Title: CD630_35130 (Pilin protein), Clostridioides difficile

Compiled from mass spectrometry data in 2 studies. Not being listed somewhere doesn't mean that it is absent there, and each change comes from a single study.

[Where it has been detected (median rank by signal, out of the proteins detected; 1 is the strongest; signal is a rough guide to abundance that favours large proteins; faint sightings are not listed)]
cultured cells	rank 670 of 1500 (2 studies, 640 to 710)
cultured cells (Clostridioides difficile with Agathobacter rectalis)	rank 1000 of 1700 (1 study)

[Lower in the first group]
Clostridioides difficile 630 grown anaerobically in mGAM medium; co-culture with Agathobacter rectalis vs mono-culture: 1.8x (n=4)